**TG 16:0_20:0_18:1**

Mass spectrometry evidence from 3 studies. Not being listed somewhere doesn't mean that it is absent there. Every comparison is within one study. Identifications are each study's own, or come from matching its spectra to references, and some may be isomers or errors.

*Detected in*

  head (Drosophila melanogaster) [1 study]
  HEK293 cells (Homo sapiens) [1 study]
  brown adipose tissue (Mus musculus) [1 study]
  eye (Mus musculus) [1 study]
  feces (Mus musculus) [1 study]
  liver (Mus musculus) [1 study]
  testis (Mus musculus) [1 study]
  white adipose tissue (Mus musculus) [1 study]
  blood serum (Mus musculus) [1 study]

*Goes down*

  Fads2 knockout vs wild type, in liver of 8-10 week old male C57BL/6J mice: 4.2× (n=3)